ANKIB1, Ankyrin repeat and IBR domain-containing protein 1, Homo sapiens

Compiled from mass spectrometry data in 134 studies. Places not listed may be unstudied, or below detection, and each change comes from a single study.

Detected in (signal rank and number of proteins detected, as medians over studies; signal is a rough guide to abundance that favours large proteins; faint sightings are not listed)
* valve interstitial cells; #2100 of 7600 (1 study)
* iPSC-derived retinal pigment epithelium; #2200 of 7600 (1 study)
* dermal fibroblasts; #2200 of 5400 (2 studies, 1100 to 3200)
* iPSC-derived cortical neurons; #2000 of 4600 (1 study)
* white matter; #2500 of 6900 (1 study)
* proximal tubular epithelial cells; #2500 of 6400 (1 study)
* prefrontal cortex; #3000 of 8500 (1 study)
* kidney tubular epithelial cells; #3200 of 9200 (1 study)
* glioblastoma; #3100 of 8300 (2 studies)
* ARPE-19 cells; #3100 of 8300 (1 study)
* iPSC-derived neural cells; #3200 of 8300 (1 study)
* THP-1 macrophages; #2400 of 4000 (2 studies, 620 to 4200)
* 22Rv1 cells; #3400 of 7300 (1 study)
* HaCaT cells; #3300 of 6600 (1 study)
* kidney tubulointerstitium; #3300 of 6800 (1 study)
* OV231 cells; #3500 of 7200 (1 study)
* iPSC-derived astrocytes (Homo sapiens with JC polyomavirus); #3600 of 7600 (1 study)
* coronary artery smooth muscle cells; #2600 of 4000 (1 study)
* 1321N1 cells; #4400 of 11000 (1 study)
* SW620 cells; #3500 of 6800 (1 study)
* OVCAR-3 cells; #3700 of 7300 (1 study)
* OCI-Ly1 cells; #3900 of 7900 (1 study)
* HaCaT cells (Homo sapiens with Human alphaherpesvirus 1); #3600 of 6600 (1 study)
* A375 cells; #3500 of 6200 (2 studies, 1600 to 5300)
* SK-MEL-28 cells; #4600 of 11000 (1 study)
* K029A cells; #3600 of 6600 (1 study)
* skin fibroblasts; #3000 of 4500 (1 study)
* MRC-5 cells; #3500 of 5900 (1 study)
* 2-cell embryo; #3600 of 6100 (1 study)
* OV81.2 cells; #3900 of 7200 (1 study)
* hippocampal graft (Homo sapiens with Mus musculus); #4100 of 7600 (1 study)
* MRC-5 cells (Homo sapiens with Simian adenovirus Y25 with Severe acute respiratory syndrome coronavirus 2); #3600 of 5900 (1 study)
* induced neurons; #4200 of 8000 (2 studies, 3900 to 4400)
* substantia nigra; #3400 of 5200 (1 study)
* MM.1S cells; #4300 of 8300 (1 study)
* medulloblastoma; #4300 of 8200 (1 study)
* RC-K8 cells; #4200 of 7800 (1 study)
* medulloblastoma tumor; #4300 of 8300 (1 study)
* THP-1 macrophages (Homo sapiens with Vaccinia virus); #4000 of 7200 (1 study)
* MCF7 cells; #4100 of 7300 (5 studies, 3600 to 4900)
* iPSC-derived neurons; #4200 of 7500 (2 studies)
* cerebral cortex; #3600 of 5600 (1 study)
* Hs 578T cells; #3600 of 5500 (1 study)
* cultured breast cell line; #4100 of 6900 (1 study)
* soleus muscle; #3800 of 5800 (1 study)
* EBC-1 cells; #4200 of 7100 (1 study)
* PEO1 cells; #4000 of 6300 (1 study)
* SH-SY5Y cells; #4700 of 8700 (5 studies, 4100 to 6300)
* mesenchymal stem cells; #4000 of 6300 (1 study)
* MDA-MB-231 cells; #4300 of 7500 (2 studies, 3800 to 4900)
* NB1 cells; #4600 of 8300 (2 studies, 2600 to 6600)
* BT-549 cells; #4400 of 7500 (1 study)
* cancer-associated fibroblasts; #4100 of 6400 (1 study)
* PSN1 cells; #4900 of 8900 (1 study)
* 1BR3-hTERT cells; #4400 of 7400 (1 study)
* luminal progenitor cells; #4000 of 5800 (1 study)
* foreskin fibroblasts; #4900 of 8800 (1 study)
* renal proximal tubular epithelial cells; #4500 of 7500 (1 study)
* U2OS cells; #4400 of 7200 (4 studies, 2600 to 5800)
* renal proximal tubular epithelial cells (Homo sapiens with BK polyomavirus); #4500 of 7500 (1 study)
* WM239A cells; #4400 of 7200 (1 study)
* MIA PaCa-2 cells; #4400 of 7000 (1 study)
* urothelial cells (Homo sapiens with BK polyomavirus); #4600 of 7500 (1 study)
* MD55A3 cells; #4700 of 7700 (1 study)
* Mast97 cells; #5000 of 8700 (1 study)
* urothelial cells; #4600 of 7500 (1 study)
* pancreatic islets; #4500 of 6900 (1 study)
* retinal pigment epithelium; #4600 of 7100 (1 study)
* cortical organoids; #4200 of 6100 (1 study)
* hTERT RPE-1 cells; #4800 of 7800 (2 studies, 4600 to 5000)
* MAST109 cells; #5100 of 8700 (1 study)
* hepatic stellate cells; #4400 of 6400 (1 study)
* melanoma cells; #4900 of 7400 (1 study)
* KCNR cells; #5300 of 8700 (1 study)
* LS1034 cells; #5000 of 7900 (1 study)
* fibroblasts; #4900 of 7300 (1 study)
* A-498 cells; #4900 of 7400 (1 study)
* HEK293 cells; #4800 of 7000 (3 studies, 2800 to 6000)
* embryoid bodies; #5600 of 9500 (1 study)
* induced pluripotent stem cells; #5700 of 9600 (1 study)
* HFFF-TERT fibroblasts (Homo sapiens with human cytomegalovirus); #5000 of 7300 (1 study)
* fibroblasts (Homo sapiens with Murine respirovirus); #5000 of 7300 (1 study)
* MEL202 R625G-DEG cells; #5200 of 7900 (1 study)
* SW480 cells; #5400 of 8500 (1 study)
* LM2 cells; #5100 of 7400 (1 study)
* BT-20 cells; #5400 of 8100 (1 study)
* HMC3 cells; #5400 of 8200 (1 study)
* MCF7 and T47D cells; #5200 of 7400 (1 study)
* embryonic stem cells; #5700 of 8900 (1 study)
* D283 Med cells; #5900 of 9600 (1 study)
* Jurkat cells; #5300 of 7700 (1 study)
* MDA-MB-468 cells; #6300 of 11000 (1 study)
* HT-1080 cells; #5800 of 8900 (1 study)
* HCT116 cells; #5900 of 9000 (3 studies, 3400 to 6300)
* A549 cells (Homo sapiens with Influenza A virus); #5900 of 8800 (2 studies, 5800 to 5900)
* iPSC-derived macrophages; #6000 of 9100 (1 study)
* Huh7 cells; #6700 of 11000 (1 study)
* SNU-C5 cells (Homo sapiens with Escherichia coli); #6400 of 9100 (1 study)
* LS180 cells; #7400 of 11000 (1 study)

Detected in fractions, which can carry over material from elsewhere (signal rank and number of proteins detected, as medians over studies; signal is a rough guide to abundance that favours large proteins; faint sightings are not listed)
* plasma cells, cell surface; #990 of 3500 (1 study)
* brain white matter, myelin; #1200 of 4600 (1 study)

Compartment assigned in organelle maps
* plasma membrane; U2OS cells
* cytosol; SGBS adipocytes

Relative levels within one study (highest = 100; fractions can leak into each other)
* CCRF-SB cells 100, COG-LL-356h cells 99, Jurkat cells 64, Kasumi-10 cells 60, down to ALL-SIL cells 35

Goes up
* human acute myeloid leukaemia cells | TGS1 knockdown vs control shRNA | 1.7x (n=3)
* primary human CD4 T cells | 100 U interferon-beta vs vehicle at time point 7 | 1.9x (n=4)
* 10-week cortical organoids differentiated from human induced pluripotent stem cells vs human induced pluripotent stem cells (UCLiOO017-A-1 line) | cortical organoids (IDMA medium) vs undifferentiated iPSCs | quantified only in IDMA organoid (n=3)
* 10-week cortical organoids differentiated from human induced pluripotent stem cells vs human induced pluripotent stem cells (UCLiOO017-A-1 line) | cortical organoids (BrainPhys medium) vs undifferentiated iPSCs | quantified only in BrainPhys organoid (n=3)
* cultured human cells | FBL knockdown vs scrambled control, 96 h | 1.4x (n=3)
* human HCC827 lung adenocarcinoma cells | gefitinib-resistant HCC827/GR vs parental HCC827 | 1.6x (n=3)
* human HEK293T cells | chronic heat stress 39 °C for 4 days vs 37 °C, wild type | 2.6x (n=3)
* human HFFF-TERT fibroblasts | MG132 (from 2 h after infection) vs no MG132, in vaccinia virus infection at 12 h | 1.5x (n=3)
* human hiPSC-derived Ngn2-induced neurons vs human hiPSCs | Ngn2-induced neurons (18 days) vs hiPSCs | 4.4x (n=2)
* H9 human embryonic stem cells differentiating into induced neurons by NGN2 induction | day 10 vs day 0 of neuronal differentiation | 1.3x (n=2)
* H9 human embryonic stem cells differentiating into induced neurons by NGN2 induction | day 12 vs day 0 of neuronal differentiation | 1.4x (n=2)
* human iPSC-derived cells carrying doxycycline-inducible NGN2, cultured feeder-free | day 7 of neuronal induction vs undifferentiated iPSCs | 3.3x (n=3)
* human iPSC-derived cells carrying doxycycline-inducible NGN2, cultured feeder-free | day 14 of neuronal induction vs undifferentiated iPSCs | 4x (n=3)
* human KOLF2.1J iPSCs differentiated into neurons in culture | day 10 of neuronal differentiation vs undifferentiated iPSCs | 1.7x (n=5)
* human KOLF2.1J iPSCs differentiated into neurons in culture | day 14 of neuronal differentiation vs undifferentiated iPSCs | 2.3x (n=5)
* human KOLF2.1J iPSCs differentiated into neurons in culture | day 21 of neuronal differentiation vs undifferentiated iPSCs | 2.9x (n=5)
* human KOLF2.1J iPSCs differentiated into neurons in culture | day 28 of neuronal differentiation vs undifferentiated iPSCs | 2.3x (n=5)
* human Ff-I01 iPSCs differentiated into hepatocyte-like cells in 2D culture | day 13 of differentiation vs day 0 iPSCs | 1.4x (n=3)
* human K029A melanoma cells | chronic BRAF-inhibitor resistant vs parental, both DMSO-treated | 1.4x (n=3)
* human MCF-7 breast cancer cells FACS-sorted from 3D spheroids | co-culture with neural progenitor cells vs spheroids alone | 1.6x (n=4)
* human MCF7 breast cancer cells | STARD7 shRNA knockdown vs control shRNA | 1.9x (n=3)
* human MCF7 breast cancer cells | long-term estrogen-deprived (LTED) vs parental, both serum-starved and unstimulated | 1.6x (n=3)
* human MCF7 breast cancer cells | long-term estrogen-deprived (LTED) cells in their own estrogen-free medium vs parental cells in normal medium | 2x (n=3)
* human ReNcell neural stem cells differentiated into neurons | day 3 vs day 0 of neuronal induction, 2D culture | 1.7x (n=2)
* human ReNcell neural stem cells differentiated into neurons | day 8 vs day 0 of neuronal induction, 2D culture | 2.1x (n=2)
* human ReNcell neural stem cells differentiated into neurons | day 18 vs day 0 of neuronal induction, 2D culture | 2.2x (n=2)
* human ReNcell neural stem cells differentiated into neurons | day 3 vs day 0 of neuronal induction, 3D culture | 1.6x (n=2); this study has 2 more such comparisons
* human induced pluripotent stem cell-derived retinal pigment epithelium monolayers | 48 h after enzymatic dissociation vs undissociated monolayer | 1.8x (n=3)
* human SU-DHL-6 diffuse large B cell lymphoma cells | EZH2 inhibitor vs DMSO | 1.5x (n=4)
* human SUM159 breast cancer cells | MZ1-resistant vs parental | quantified only in MZ1-resistant (n=4)
* PMA-differentiated human THP-1 macrophages | MVA infection (12 h) vs mock-infected (12 h) | 1.3x (n=2)
* human WI-38 fibroblast cells | aging vs control | 1.8x

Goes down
* human 22Rv1 prostate cancer cells | PeS-9 (4 µM, 48 h) vs DMSO vehicle | 1.8x (n=3)
* surgically resected breast tissue from patients with triple-negative breast cancer | triple-negative breast tumor vs matched adjacent non-tumor tissue | 1.6x (n=9)
* cultured human cells | covalent PIN1 inhibitor CL41 vs DMSO | 1.4x (n=2)
* human HEK293 wild-type cells | hypoxia (1% O2, 1 week) vs normoxia (21% O2) | 1.6x (n=3)
* human induced pluripotent stem cells 201B7 vs human dermal fibroblasts HDF1388 in culture | iPSC 201B7 vs parental dermal fibroblasts | 3.3x (n=3)
* small extracellular vesicles from the supernatant of human iPSC-derived astrocytes | JC polyomavirus infection (day 21) vs mock infection | 1.7x (n=4)
* small extracellular vesicles from the supernatant of human iPSC-derived astrocytes | JC polyomavirus infection (day 28) vs mock infection | 2x (n=4)
* human Ff-I01 iPSCs differentiated into hepatocyte-like cells in 2D culture | day 4 of differentiation vs day 0 iPSCs | 1.8x (n=2)
* human Ff-I01 iPSCs differentiated into hepatocyte-like cells in 2D culture | day 7 of differentiation vs day 0 iPSCs | 1.6x (n=3)
* human PC3 cells | compound T (48 h) vs DMSO | 1.5x (n=3)
* in vitro differentiated human SGBS adipocytes | 10 µM TBBPA vs DMSO (8 days) | 1.5x (n=4)
* human SW620 colorectal adenocarcinoma cells vs human SW480 colorectal adenocarcinoma cells | SW620 vs SW480 cells | 1.5x (n=3)

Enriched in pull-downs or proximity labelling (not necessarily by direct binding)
* streptavidin pull-downs of APEX2-biotinylated proteins from human HEK293 Flp-In cells | DOR-APEX2 pull-down vs cytoplasmic GFP-APEX2 pull-down, both with non-targeting siRNA | 2.6x (n=3)
* anti-FLAG pull-downs from human Huh7 cells expressing FLAG-tagged dengue virus envelope protein | E273T envelope pull-down vs control pull-down | quantified only in Huh7 E273T (n=3)
* APEX2 proximity-labelling streptavidin pull-downs from human U2OS Flp-In T-REx cells expressing mitochondria-anchored FRB-FIS1 | APEX2-ULK1-K46I vs APEX2 alone, both tethered to mitochondria | 3.7x (n=3)

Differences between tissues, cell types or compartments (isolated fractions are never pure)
* Homo sapiens | foreskin fibroblasts vs HS980 embryonic stem cells | 1.6x higher (n=3)
* extracellular vesicles from conditioned medium of human Jurkat cells | 100,000 g pellet vs 10,000 g pellet | 4.6x higher (n=3)

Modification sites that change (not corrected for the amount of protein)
* S304 phosphorylation (Q9P2G1): human DLD-1 cells | 10% serum (10 min) vs untreated | 2x higher (n=4)
* S737 phosphorylation (Q9P2G1): human ACHN kidney cancer cells with RICTOR shRNA vs human ACHN kidney cancer cells with scrambled shRNA | RICTOR shRNA vs scrambled shRNA, both not irradiated | 2.1x lower (n=4)
* S737 phosphorylation (Q9P2G1): human ACHN kidney cancer cells with RICTOR shRNA vs human ACHN kidney cancer cells with scrambled shRNA | RICTOR shRNA vs scrambled shRNA, both after ionizing irradiation | 2.3x lower (n=4)
* S737 phosphorylation (Q9P2G1): human HCT116 cells | Salmonella infection (30 min) vs uninfected | 1.7x lower (n=3)
* S737 phosphorylation (Q9P2G1): human HCT116 cells | Salmonella infection for 2 h vs 30 min | 1.8x higher (n=3)
* S737 phosphorylation (Q9P2G1): human OVCAR5 ovarian cancer cells | cisplatin for 24 h vs untreated, V5-CT45 cells | 2.6x lower (n=4)
* S737 phosphorylation (Q9P2G1): human RPE-1 retinal pigment epithelial cells | DYRK1A(WT)-SFB overexpression vs parental | 1.6x higher (n=4)
* S737 phosphorylation (Q9P2G1): human RPE-1 retinal pigment epithelial cells | kinase-dead DYRK1A(K188R)-SFB vs wild-type DYRK1A-SFB overexpression | 1.5x lower (n=4)
* S737 phosphorylation (Q9P2G1): human pluripotent stem cells differentiating into cerebral organoids | 8 days vs 0 min of differentiation | 1.4x lower (n=4)
* S785 phosphorylation (Q9P2G1): human BT-474 cells | 10% serum (10 min) vs untreated | 7.7x higher (n=4)
* S891 phosphorylation (Q9P2G1): washed blood platelets from healthy adult volunteers | CRP-XL (10 µg/ml, 5 min) vs resting | 1.7x higher (n=5)
* S891 phosphorylation (Q9P2G1): human HaCaT cells | 10% serum (10 min) vs untreated | 12x higher (n=4)
* S911 phosphorylation (Q9P2G1): human ML-1 cells | 10% serum (10 min) vs untreated | 5x lower (n=4)
* T307 phosphorylation (Q9P2G1): human cardiac myocytes (HCM) in culture | 10% serum (10 min) vs untreated | 15x higher (n=4)
* T890 phosphorylation (Q9P2G1): human MIA PaCa-2 cells | 10% serum (10 min) vs untreated | 53x lower (n=4)